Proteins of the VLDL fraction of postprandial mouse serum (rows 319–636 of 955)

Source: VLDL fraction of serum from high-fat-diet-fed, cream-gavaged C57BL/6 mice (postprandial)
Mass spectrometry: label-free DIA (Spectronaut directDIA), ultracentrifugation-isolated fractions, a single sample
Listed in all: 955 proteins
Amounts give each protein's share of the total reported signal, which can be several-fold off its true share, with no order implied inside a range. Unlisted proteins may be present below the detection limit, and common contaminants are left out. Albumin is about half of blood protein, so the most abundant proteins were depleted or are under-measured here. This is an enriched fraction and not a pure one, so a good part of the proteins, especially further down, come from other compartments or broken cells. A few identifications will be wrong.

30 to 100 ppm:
Acyp2 (Acylphosphatase-2) [P56375]
Adamtsl4 (ADAMTS-like protein 4) [Q80T21] — known location: secreted and extracellular space
Ak1 (Adenylate kinase isoenzyme 1) [Q9R0Y5] — known location: cytoplasm
Ang (Angiogenin) [P21570] — known location: secreted and nucleus
Angptl3 (Angiopoietin-related protein 3) [Q9R182] — known location: secreted and cell projection
Ank1 (Ankyrin-1) [Q02357] — known location: cytoplasm and cytoskeleton
Aspn (Asporin) [Q99MQ4] — known location: secreted and extracellular space
Bin2 (Bridging integrator 2) [D3Z6Q9] — known location: cytoplasm and cell projection
Ccl6 (C-C motif chemokine 6) [P27784] — known location: secreted
Ccl9 (C-C motif chemokine 9) [P51670] — known location: secreted
Cd300lg (CMRF35-like molecule 9) [Q1ERP8] — known location: apical cell membrane and basolateral cell membrane
Cmpk1 (UMP-CMP kinase) [Q9DBP5] — known location: nucleus and cytoplasm
Crip2 (Cysteine-rich protein 2) [Q9DCT8]
FRRS1 (Ferric-chelate reductase 1) [Q8K385] — known location: membrane
Gmfb (Glia maturation factor beta) [Q9CQI3]
Gsdma (Gasdermin-A) [Q9EST1] — known location: cytoplasm and perinuclear region
Hnrnpa2b1 (Heterogeneous nuclear ribonucleoproteins A2/B1) [O88569] — known location: nucleus and nucleoplasm
Hspa8 (Heat shock cognate 71 kDa protein) [P63017] — known location: cytoplasm and melanosome
Ifnar2 (Interferon alpha/beta receptor 2) [O35664] — known location: cell membrane and secreted
Igfbp2 (Insulin-like growth factor-binding protein 2) [P47877] — known location: secreted
Ighv1-34 (Immunoglobulin heavy variable 1-34) [A0A075B5V2]
Ighv5-17 (Immunoglobulin heavy variable 5-17) [A0A075B5R1]
Ighv6-6 (Immunoglobulin heavy variable 6-6) [A0A075B5T3]
Igkv1-135 (Immunoglobulin kappa variable 1-135) [A0A0B4J1H7]
Igkv3-7 (Immunoglobulin kappa variable 3-7) [A0A075B5N9]
Lyz1 (Lysozyme C-1) [P17897] — known location: secreted
Oaf (Out at first protein homolog) [Q8QZR4]
Pdcd5 (Programmed cell death protein 5) [P56812]
Psmf1 (Proteasome inhibitor PI31 subunit) [Q8BHL8] — known location: cytoplasm and endoplasmic reticulum
Ptges3 (Prostaglandin E synthase 3) [Q9R0Q7] — known location: cytoplasm
Rad23a (UV excision repair protein RAD23 homolog A) [P54726] — known location: nucleus
Sar1b (Small COPII coat GTPase SAR1B) [Q9CQC9] — known location: endoplasmic reticulum and Golgi
Serpind1 (Heparin cofactor 2) [P49182]
Ttn (Titin) [A2ASS6] — known location: cytoplasm and nucleus
Ufc1 (Ubiquitin-fold modifier-conjugating enzyme 1) [Q9CR09]
Ufm1 (Ubiquitin-fold modifier 1) [P61961] — known location: nucleus and cytoplasm
Vcam1 (Vascular cell adhesion protein 1) [P29533] — known location: cell membrane and secreted

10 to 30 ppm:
Aamdc (Mth938 domain-containing protein) [Q8R0P4] — known location: cytoplasm
Adam10 (Disintegrin and metalloproteinase domain-containing protein 10) [O35598] — known location: cell membrane and Golgi
Afm (Afamin) [O89020] — known location: secreted
Ak2 (Adenylate kinase 2, mitochondrial) [Q9WTP6] — known location: mitochondrion
Aldoa (Fructose-bisphosphate aldolase A) [P05064] — known location: cytoplasm and myofibril
Atp6ap1 (V-type proton ATPase subunit S1) [Q9R1Q9] — known location: endoplasmic reticulum and cytoplasmic vesicle
B4galt1 (Beta-1,4-galactosyltransferase 1) [P15535] — known location: Golgi and cell membrane
Basp1 (Brain acid soluble protein 1) [Q91XV3] — known location: cell membrane and cell projection
Blvra (Biliverdin reductase A) [Q9CY64] — known location: cytoplasm and cytosol
Btnl10 (Butyrophilin-like protein 10) [Q9JK39] — known location: membrane
C1qa (Complement C1q subcomponent subunit A) [P98086] — known location: secreted and cell surface
C2 (Complement C2) [P21180] — known location: secreted and cell surface
C5 (Complement C5) [P06684] — known location: secreted and target cell membrane
C6 (Complement component C6) [E9Q6D8] — known location: secreted and target cell membrane
C9 (Complement component C9) [P06683] — known location: secreted and target cell membrane
Camp (Cathelicidin antimicrobial peptide) [P51437] — known location: secreted and vesicle
Cap1 (Adenylyl cyclase-associated protein 1) [P40124] — known location: cell membrane
Cast (Calpastatin) [P51125]
Cat (Catalase) [P24270] — known location: peroxisome
Cavin2 (Caveolae-associated protein 2) [Q63918] — known location: cytoplasm and cytosol
Cbr1 (Carbonyl reductase [NADPH] 1) [P48758] — known location: cytoplasm
Ccdc43 (Coiled-coil domain-containing protein 43) [Q9CR29]
Ccl8 (C-C motif chemokine 8) [Q9Z121] — known location: secreted
Ccn2 (CCN family member 2) [P29268] — known location: secreted and extracellular space
Cdc42 (Cell division control protein 42 homolog) [P60766] — known location: cell membrane and midbody
Cdh13 (Cadherin-13) [Q9WTR5] — known location: cell membrane and cytoplasm
Cdh2 (Cadherin-2) [P15116] — known location: cell membrane and sarcolemma
Cdv3 (Protein CDV3) [Q4VAA2] — known location: cytoplasm
Ces3a (Carboxylesterase 3A) [Q63880] — known location: endoplasmic reticulum
Cideb (Lipid transferase CIDEB) [O70303] — known location: lipid droplet and endoplasmic reticulum
Ckm (Creatine kinase M-type) [P07310] — known location: cytoplasm
Clec3b (Tetranectin) [P43025] — known location: secreted
Clic4 (Chloride intracellular channel protein 4) [Q9QYB1] — known location: cytoplasm and cytoskeleton
Col15a1 (Collagen alpha-1(XV) chain) [O35206] — known location: secreted and extracellular space
Col5a1 (Collagen alpha-1(V) chain) [O88207] — known location: secreted and extracellular space
Cpn1 (Carboxypeptidase N catalytic chain) [Q9JJN5] — known location: secreted and extracellular space
Ctsb (Cathepsin B) [P10605] — known location: lysosome and melanosome
Ctsd (Cathepsin D) [P18242] — known location: lysosome and melanosome
Ctsz (Cathepsin Z) [Q9WUU7] — known location: lysosome
Cttn (Src substrate cortactin) [Q60598] — known location: cytoplasm and cytoskeleton
Cxcl12 (Stromal cell-derived factor 1) [P40224] — known location: secreted
Cygb (Cytoglobin) [Q9CX80] — known location: cytoplasm and nucleus
Czib (CXXC motif containing zinc binding protein) [Q8BHG2]
Dag1 (Dystroglycan 1) [Q62165] — known location: secreted and extracellular space
Ddi2 (Protein DDI1 homolog 2) [A2ADY9] — known location: cytoplasm and cytosol
Dhrs1 (Dehydrogenase/reductase SDR family member 1) [Q99L04] — known location: endoplasmic reticulum
Dmkn (Dermokine) [Q6P253] — known location: secreted
Dsc2 (Desmocollin-2) [P55292] — known location: cell membrane and cell junction
Dspp (Dentin sialophosphoprotein) [P97399] — known location: secreted and extracellular space
Dynll2 (Dynein light chain 2, cytoplasmic) [Q9D0M5] — known location: cytoplasm and cytoskeleton
Efemp1 (EGF-containing fibulin-like extracellular matrix protein 1) [Q8BPB5] — known location: secreted and extracellular space
Efhd2 (EF-hand domain-containing protein D2) [Q9D8Y0] — known location: membrane raft
Egfr (Epidermal growth factor receptor) [Q01279] — known location: cell membrane and endoplasmic reticulum
Ehd2 (EH domain-containing protein 2) [Q8BH64] — known location: cell membrane and membrane
Eif1 (Eukaryotic translation initiation factor 1) [P48024] — known location: cytoplasm
Eif1ax (Eukaryotic translation initiation factor 1A, X-chromosomal) [Q8BMJ3] — known location: cytoplasm
Eif2s2 (Eukaryotic translation initiation factor 2 subunit 2) [Q99L45] — known location: cytoplasm and cytosol
Eif3j1/Eif3j2 (Eukaryotic translation initiation factor 3 subunit J-A) [Q3UGC7] — known location: cytoplasm
Eif4b (Eukaryotic translation initiation factor 4B) [Q8BGD9]
Eif6 (Eukaryotic translation initiation factor 6) [O55135] — known location: cytoplasm and nucleus
Elob (Elongin-B) [P62869] — known location: nucleus
Epb41l2 (Band 4.1-like protein 2) [O70318] — known location: cytoplasm and cytoskeleton
F13b (Coagulation factor XIII B chain) [Q07968] — known location: secreted
F9 (Coagulation factor IX) [P16294] — known location: secreted
Fam25a (Protein FAM25A) [Q8CF02]
Fam3b (Protein FAM3B) [Q9D309] — known location: secreted
Fbln1 (Fibulin-1) [Q08879] — known location: secreted and extracellular space
Fgb (Fibrinogen beta chain) [Q8K0E8] — known location: secreted
Fgg (Fibrinogen gamma chain) [Q8VCM7] — known location: secreted
Flna (Filamin-A) [Q8BTM8] — known location: cytoplasm and cell cortex
Gclm (Glutamate--cysteine ligase regulatory subunit) [O09172]
Ghr (Growth hormone receptor) [P16882] — known location: cell membrane and secreted
Glo1 (Lactoylglutathione lyase) [Q9CPU0]
Glrx (Glutaredoxin-1) [Q9QUH0] — known location: cytoplasm
Gmfg (Glia maturation factor gamma) [Q9ERL7]
Gpd1 (Glycerol-3-phosphate dehydrogenase [NAD(+)], cytoplasmic) [P13707] — known location: cytoplasm
Gstz1 (Maleylacetoacetate isomerase) [Q9WVL0] — known location: cytoplasm
Guca2a (Guanylin) [P33680] — known location: secreted
H2-Q4 (Histocompatibility 2, Q region locus 4) [Q8HWB2]
H2bc7/H2bc14/H2bc3/… (Histone H2B type 1-F/J/L) [P10853] — known location: nucleus and chromosome
H4c1 (Histone H4) [P62806] — known location: nucleus and chromosome
Hal (Histidine ammonia-lyase) [P35492]
Hdgf (Hepatoma-derived growth factor) [P51859] — known location: nucleus and cytoplasm
Hnrnpa1 (Heterogeneous nuclear ribonucleoprotein A1) [P49312] — known location: nucleus and cytoplasm
Hnrnpa3 (Heterogeneous nuclear ribonucleoprotein A3) [Q8BG05] — known location: nucleus
Hnrnpab (Heterogeneous nuclear ribonucleoprotein A/B) [Q99020] — known location: nucleus and cytoplasm
Hnrnpk (Heterogeneous nuclear ribonucleoprotein K) [P61979] — known location: cytoplasm and nucleus
Hspa5 (Endoplasmic reticulum chaperone BiP) [P20029] — known location: endoplasmic reticulum and melanosome
Hspb1 (Heat shock protein beta-1) [P14602] — known location: cytoplasm and nucleus
Icam2 (Intercellular adhesion molecule 2) [P35330] — known location: membrane and cell projection
Igfals (Insulin-like growth factor-binding protein complex acid labile subunit) [P70389] — known location: secreted and extracellular space
Igfbp7 (Insulin-like growth factor-binding protein 7) [Q61581] — known location: secreted
Ighv1-74 (Ig heavy chain V region 102) [P01750]
Ighv1-76 (Immunoglobulin heavy variable 1-76) [A0A0B4J1N0]
Ighv1-81 (Immunoglobulin heavy variable 1-81) [A0A075B5Y4]
Ighv1-85 (Immunoglobulin heavy variable 1-85) [A0A075B5Y6]
Ighv10-1 (Immunoglobulin heavy variable 10-1) [A0A0B4J1J6]
Ighv5-9-1 (Immunoglobulin heavy variable 5-9-1) [A0A0A6YVS4]
Ighv6-3 (Immunoglobulin heavy variable 6-3) [A0A075B5T2]
Ighv8-12 (Immunoglobulin heavy variable V8-12) [A0A0G2JDE1]
Ighv8-8 (Immunoglobulin heavy variable 8-8) [A0A0A6YXQ0]
Igkv12-44 (Immunoglobulin kappa variable 12-44) [A0A140T8M2]
Igkv12-46 (Immunoglobulin kappa variable 12-46) [A0A140T8P6]
Igkv2-137 (Immunoglobulin kappa chain variable 2-137) [A0A0B4J1H6]
Igkv4-57 (Immunoglobulin kappa variable 4-57) [A0A0A6YYE7]
Igkv6-13 (Immunoglobulin kappa variable 6-13) [A0A075B5N7]
Igkv8-27 (Immunoglobulin kappa chain variable 8-27) [A0A075B5N4]
Inafm2 (InaF motif containing 2) [A0A1L1STD6]
Inhca (Inhibitor of carbonic anhydrase) [Q9DBD0] — known location: secreted
Inmt (Indolethylamine N-methyltransferase) [P40936] — known location: cytoplasm
Itih1 (Inter-alpha-trypsin inhibitor heavy chain H1) [Q61702] — known location: secreted
Itih3 (Inter-alpha-trypsin inhibitor heavy chain H3) [Q61704] — known location: secreted
Kiaa0319l (Dyslexia-associated protein KIAA0319-like protein) [Q8K135] — known location: cytoplasmic granule membrane and Golgi
Klk1 (Kallikrein-1) [P15947]
Klkb1 (Plasma kallikrein) [P26262] — known location: secreted
Krt19 (Keratin, type I cytoskeletal 19) [P19001]
Lasp1 (LIM and SH3 domain protein 1) [Q61792] — known location: cytoplasm and cell cortex
Ldb3 (LIM domain-binding protein 3) [Q9JKS4] — known location: cytoplasm and perinuclear region
Lep (Leptin) [P41160] — known location: secreted
Lgals2 (Galectin-2) [Q9CQW5]
Lgals7 (Galectin-7) [O54974] — known location: cytoplasm and nucleus
Lman2 (Vesicular integral-membrane protein VIP36) [Q9DBH5] — known location: Golgi
Lmna (Prelamin-A/C) [P48678] — known location: nucleus and nucleoplasm
Loxl1 (Lysyl oxidase homolog 1) [P97873] — known location: secreted and extracellular space
Lpl (Lipoprotein lipase) [P11152] — known location: cell membrane and secreted
Lsp1 (Lymphocyte-specific protein 1) [P19973] — known location: cell membrane
Ltbp1 (Latent-transforming growth factor beta-binding protein 1) [Q8CG19] — known location: secreted and extracellular space
Ly86 (Lymphocyte antigen 86) [O88188] — known location: secreted and extracellular space
Lypla1 (Acyl-protein thioesterase 1) [P97823] — known location: cytoplasm and cell membrane
Man1a1 (Mannosyl-oligosaccharide 1,2-alpha-mannosidase IA) [P45700] — known location: Golgi
Mapre1 (Microtubule-associated protein RP/EB family member 1) [Q61166] — known location: cytoplasm and cytoskeleton
Masp1 (Mannan-binding lectin serine protease 1) [P98064] — known location: secreted
Masp2 (Mannan-binding lectin serine protease 2) [Q91WP0] — known location: secreted
Mbl1 (Mannose-binding protein A) [P39039] — known location: secreted
Mien1 (Migration and invasion enhancer 1) [Q9CQ86] — known location: cytoplasm and cytosol
Mmrn1 (Multimerin-1) [B2RPV6] — known location: secreted
Mpig6b (Megakaryocyte and platelet inhibitory receptor G6b) [D7PDD4] — known location: cell membrane
Mug2 (Murinoglobulin-2) [P28666] — known location: secreted
Mup4 (Major urinary protein 4) [P11590] — known location: secreted
Myh4 (Myosin-4) [Q5SX39] — known location: cytoplasm and myofibril
Myl1 (Myosin light chain 1/3, skeletal muscle isoform) [P05977]
Naca (Nascent polypeptide-associated complex subunit alpha, muscle-specific form) [P70670] — known location: cytoplasm and nucleus
Nccrp1 (F-box only protein 50) [G3X9C2] — known location: cytoplasm
Necap2 (Adaptin ear-binding coat-associated protein 2) [Q9D1J1] — known location: cytoplasmic vesicle and clathrin-coated vesicle membrane
Nsfl1c (NSFL1 cofactor p47) [Q9CZ44] — known location: nucleus and Golgi
Nucb1 (Nucleobindin-1) [Q02819] — known location: Golgi and cytoplasm
Nudt2 (Bis(5'-nucleosyl)-tetraphosphatase [asymmetrical]) [P56380]
Nudt5 (ADP-sugar pyrophosphatase) [Q9JKX6] — known location: nucleus
P01662 (Ig kappa chain V-III region ABPC 22/PC 9245)
P01668 (Ig kappa chain V-III region PC 7210)
P18526 (Ig heavy chain V region 345)
Pcbp1 (Poly(rC)-binding protein 1) [P60335] — known location: nucleus and cytoplasm
Pcsk9 (Proprotein convertase subtilisin/kexin type 9) [Q80W65] — known location: cytoplasm and secreted
Pcyox1l (Prenylcysteine oxidase 1-like) [Q8C7K6] — known location: secreted
Pdgfc (Platelet-derived growth factor C) [Q8CI19] — known location: cytoplasm and cytosol
Pdlim1 (PDZ and LIM domain protein 1) [O70400] — known location: cytoplasm and cytoskeleton
Pea15 (Astrocytic phosphoprotein PEA-15) [Q62048] — known location: cytoplasm
Pgls (6-phosphogluconolactonase) [Q9CQ60] — known location: cytoplasm
Phpt1 (14 kDa phosphohistidine phosphatase) [Q9DAK9] — known location: cytoplasm
Pkm (Pyruvate kinase PKM) [P52480] — known location: cytoplasm and nucleus
Pla2g7 (Platelet-activating factor acetylhydrolase) [Q60963] — known location: secreted and extracellular space
Plaat3 (Phospholipase A and acyltransferase 3) [Q8R3U1] — known location: cell membrane and cytoplasm
Plin2 (Perilipin-2) [P43883] — known location: membrane and lipid droplet
Prdx6 (Peroxiredoxin-6) [O08709] — known location: cytoplasm and lysosome
Prnp (Major prion protein) [P04925] — known location: cell membrane and Golgi
Proc (Vitamin K-dependent protein C) [P33587] — known location: secreted and Golgi
Psap (Prosaposin) [Q61207] — known location: secreted and lysosome
Psmd9 (26S proteasome non-ATPase regulatory subunit 9) [Q9CR00]
Ptpa (Serine/threonine-protein phosphatase 2A activator) [P58389] — known location: cytoplasm and nucleus
Pxdn (Peroxidasin homolog) [Q3UQ28] — known location: secreted and extracellular space
Qsox1 (Sulfhydryl oxidase 1) [Q8BND5] — known location: Golgi and secreted
Rab14 (Ras-related protein Rab-14) [Q91V41] — known location: recycling endosome and early endosome membrane
Rab18 (Ras-related protein Rab-18) [P35293] — known location: endoplasmic reticulum and Golgi
Rab5a (Ras-related protein Rab-5A) [Q9CQD1] — known location: cell membrane and early endosome membrane
Rab6a (Ras-related protein Rab-6A) [P35279] — known location: Golgi and cytoplasmic vesicle
Rab7a (Ras-related protein Rab-7a) [P51150] — known location: cytoplasmic vesicle and phagosome membrane
Rac3/Rac1/Rac2 (Ras-related C3 botulinum toxin substrate 3) [P60764] — known location: cytoplasm and endomembrane system
Rad23b (UV excision repair protein RAD23 homolog B) [P54728] — known location: nucleus and cytoplasm
Reg3a (Regenerating islet-derived protein 3-alpha) [O09037] — known location: secreted
Rgn (Regucalcin) [Q64374] — known location: cytoplasm
Rhoa (Transforming protein RhoA) [Q9QUI0] — known location: cell membrane and cytoplasm
Rnase1 (Ribonuclease pancreatic) [P00683] — known location: secreted
Rpl38 (Large ribosomal subunit protein eL38) [Q9JJI8] — known location: cytoplasm
Rplp2 (Large ribosomal subunit protein P2) [P99027]
Rps12 (Small ribosomal subunit protein eS12) [P63323] — known location: nucleus and nucleolus
S100a10 (Protein S100-A10) [P08207]
S100g (Protein S100-G) [P97816]
Scg2 (Secretogranin-2) [Q03517] — known location: secreted
Scgb2b2 (Secretoglobin family 2B member 2) [Q6UGQ3] — known location: secreted
Scgb2b7 (ABPBG7) [D3YYY1]
Scp2 (Sterol carrier protein 2) [P32020] — known location: cytoplasm and peroxisome
Serpina7 (Thyroxine-binding globulin) [P61939] — known location: secreted
Serpine2 (Glia-derived nexin) [Q07235] — known location: secreted and extracellular space
Serpinf1 (Pigment epithelium-derived factor) [P97298] — known location: secreted and melanosome
Slc38a10 (Solute carrier family 38 member 10) [Q5I012] — known location: membrane
Snx12 (Sorting nexin-12) [O70493] — known location: membrane
Snx3 (Sorting nexin-3) [O70492] — known location: early endosome and cytoplasmic vesicle
Sparc (SPARC) [P07214] — known location: secreted and extracellular space
Spink5 (Serine peptidase inhibitor, Kazal type 5) [Q148R4]
Spon1 (Spondin-1) [Q8VCC9] — known location: secreted and extracellular space
Spon2 (Spondin-2) [Q8BMS2] — known location: secreted and extracellular space
Stom (Stomatin) [P54116] — known location: cell membrane and cytoplasm
Svs4 (Seminal vesicle secretory protein 4) [P18419] — known location: secreted and extracellular space
Sycn (Syncollin) [Q8VCK7] — known location: zymogen granule membrane and zymogen granule lumen
Tgoln1/Tgoln2 (Trans-Golgi network integral membrane protein 1) [Q62313] — known location: cell membrane and Golgi
Timp2 (Metalloproteinase inhibitor 2) [P25785] — known location: secreted
Tln1 (Talin-1) [P26039] — known location: cell projection and ruffle membrane
Tpm3-rs7 (Tropomyosin 3, related sequence 7) [D3Z2H9]
Twf2 (Twinfilin-2) [Q9Z0P5] — known location: cytoplasm and cytoskeleton
Txndc17 (Thioredoxin domain-containing protein 17) [Q9CQM5] — known location: cytoplasm
Txnl1 (Thioredoxin-like protein 1) [Q8CDN6] — known location: cytoplasm and nucleus
Ube2k (Ubiquitin-conjugating enzyme E2 K) [P61087] — known location: cytoplasm
Uros (Uroporphyrinogen-III synthase) [P51163] — known location: cytoplasm and cytosol
Wbp2 (WW domain-binding protein 2) [P97765] — known location: cytoplasm and nucleus
Wfdc2 (WAP four-disulfide core domain protein 2) [Q9DAU7] — known location: secreted
Ywhab (14-3-3 protein beta/alpha) [Q9CQV8] — known location: cytoplasm and melanosome
Ywhaq (14-3-3 protein theta) [P68254] — known location: cytoplasm

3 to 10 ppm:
Ahnak2 (AHNAK nucleoprotein 2) [A0A7N9VR94]
Ahsa1 (Activator of 90 kDa heat shock protein ATPase homolog 1) [Q8BK64] — known location: cytoplasm and cytosol
Arsg (Arylsulfatase G) [Q3TYD4] — known location: lysosome
Bpifb1 (BPI fold-containing family B member 1) [Q61114] — known location: secreted
C7 (Complement component C7) [D3YXF5] — known location: secreted and target cell membrane
C8a (Complement component C8 alpha chain) [Q8K182] — known location: secreted and target cell membrane
Canx (Calnexin) [P35564] — known location: endoplasmic reticulum and mitochondrion
Chmp4b (Charged multivesicular body protein 4b) [Q9D8B3] — known location: cytoplasm and cytosol
Clec11a (C-type lectin domain family 11 member A) [O88200] — known location: cytoplasm and secreted
Cnn2 (Calponin-2) [Q08093]
Col6a4 (Collagen alpha-4(VI) chain) [A2AX52] — known location: secreted and extracellular space
Crp (C-reactive protein) [P14847] — known location: secreted
Echdc1 (Ethylmalonyl-CoA decarboxylase) [Q9D9V3] — known location: cytoplasm and cytosol
Eef1g (Elongation factor 1-gamma) [Q9D8N0]
Eif4a2/Eif4a1 (Eukaryotic initiation factor 4A-II) [P10630]
Esyt1 (Extended synaptotagmin-1) [Q3U7R1] — known location: endoplasmic reticulum and cell membrane
F12 (Coagulation factor XII) [Q80YC5] — known location: secreted
Fabp6 (Gastrotropin) [P51162] — known location: cytoplasm and membrane
Fbln2 (Fibulin-2) [P37889] — known location: secreted and extracellular space
Fxyd2 (Sodium/potassium-transporting ATPase subunit gamma) [Q04646] — known location: membrane
Gamt (Guanidinoacetate N-methyltransferase) [O35969] — known location: cell projection and microvillus
Ganab (Neutral alpha-glucosidase AB) [Q8BHN3] — known location: endoplasmic reticulum and Golgi
Gm6619 (Predicted gene 6619) [F6URP1]
Gnptg (N-acetylglucosamine-1-phosphotransferase subunit gamma) [Q6S5C2] — known location: secreted and Golgi
Gp5 (Platelet glycoprotein V) [O08742] — known location: membrane
Gstt1 (Glutathione S-transferase theta-1) [Q64471] — known location: cytoplasm and nucleus
Hagh (Hydroxyacylglutathione hydrolase, mitochondrial) [Q99KB8] — known location: mitochondrion and cytoplasm
Hbq1b (Globin d1) [Q3U0A6]
Hmbs (Porphobilinogen deaminase) [P22907] — known location: cytoplasm and cytosol
Icoslg (ICOS ligand) [Q9JHJ8] — known location: cell membrane
Ighv1-77 (Immunoglobulin heavy variable 1-77) [A0A0B4J1M0]
Ighv2-6 (Immunoglobulin heavy variable 2-6) [A0A075B6A7]
Ighv5-16 (Immunoglobulin heavy variable 5-16) [A0A075B5R0]
Itm2b (Integral membrane protein 2B) [O89051] — known location: Golgi and cell membrane
Jpt1 (Jupiter microtubule associated homolog 1) [P97825] — known location: nucleus and cytoplasm
Lmnb1 (Lamin-B1) [P14733] — known location: nucleus
Ltbp4 (Latent-transforming growth factor beta-binding protein 4) [Q8K4G1] — known location: secreted and extracellular space
Mgam (Maltase-glucoamylase) [A0A571BF69]
Npm1 (Nucleophosmin) [Q61937] — known location: nucleus and nucleolus
Obp1b (Odorant-binding protein 1b) [A2AEP0] — known location: secreted
Ostf1 (Osteoclast-stimulating factor 1) [Q62422] — known location: cytoplasm
P4hb (Protein disulfide-isomerase) [P09103] — known location: endoplasmic reticulum and melanosome
Pafah1b2 (Platelet-activating factor acetylhydrolase IB subunit alpha2) [Q61206] — known location: cytoplasm
Pcbp2 (Poly(rC)-binding protein 2) [Q61990] — known location: nucleus and cytoplasm
Pcmt1 (Protein-L-isoaspartate(D-aspartate) O-methyltransferase) [P23506] — known location: cytoplasm and cytosol
Pdlim5 (PDZ and LIM domain protein 5) [Q8CI51] — known location: postsynaptic density and presynapse
Pglyrp2 (N-acetylmuramoyl-L-alanine amidase) [Q8VCS0] — known location: secreted and membrane
Pkp1 (Plakophilin-1) [P97350] — known location: nucleus and cytoplasm
Pof1b (Protein POF1B) [Q8K4L4] — known location: cell junction and tight junction
Procr (Endothelial protein C receptor) [Q64695] — known location: membrane
Prorsd1 (Prolyl-tRNA synthetase associated domain-containing protein 1) [Q9D820]
Pros1 (Vitamin K-dependent protein S) [Q08761] — known location: secreted
Psme1 (Proteasome activator complex subunit 1) [P97371]
Q99KU6 (Bombesin receptor-activated protein C6orf89 homolog) — known location: Golgi and cytoplasm
Rab2a (Ras-related protein Rab-2A) [P53994] — known location: endoplasmic reticulum and melanosome
Rab5c (Ras-related protein Rab-5C) [P35278] — known location: cell membrane and early endosome membrane
Rab8b (Ras-related protein Rab-8B) [P61028] — known location: cell membrane and cytoplasmic vesicle
Sh3bgrl2 (SH3 domain-binding glutamic acid-rich-like protein 2) [Q8BG73] — known location: nucleus
Sumo2 (Small ubiquitin-related modifier 2) [P61957] — known location: nucleus and pml body
Tbcb (Tubulin-folding cofactor B) [Q9D1E6] — known location: cytoplasm and cytoskeleton
Ube2h (Ubiquitin-conjugating enzyme E2 H) [P62257]
Vps29 (Vacuolar protein sorting-associated protein 29) [Q9QZ88] — known location: cytoplasm and membrane
Ykt6 (Synaptobrevin homolog YKT6) [Q9CQW1] — known location: cytoplasm and cytosol
Yod1 (Ubiquitin thioesterase OTU1) [Q8CB27] — known location: cytoplasm